== FTN_0109 – Uncharacterized protein, Francisella tularensis ==

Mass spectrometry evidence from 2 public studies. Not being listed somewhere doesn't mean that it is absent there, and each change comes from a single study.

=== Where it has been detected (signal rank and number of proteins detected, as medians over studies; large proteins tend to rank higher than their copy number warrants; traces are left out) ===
cultured cells: no. 270 of 1300 (1 study)

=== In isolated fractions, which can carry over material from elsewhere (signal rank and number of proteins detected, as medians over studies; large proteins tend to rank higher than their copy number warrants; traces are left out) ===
cultured cells, membranes: no. 140 of 1100 (1 study)

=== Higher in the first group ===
membrane-enriched fraction of Francisella tularensis subsp. novicida U112 cultures; lpxD1 null mutant vs wild type, both at 18 °C: 1.7x (n=3)
membrane-enriched fraction of Francisella tularensis subsp. novicida U112 cultures; lpxD1 null mutant vs wild type, both at 21 °C: 1.5x (n=3)
membrane-enriched fraction of Francisella tularensis subsp. novicida U112 cultures; lpxD1 null mutant vs wild type, both at 25 °C: 1.5x (n=3)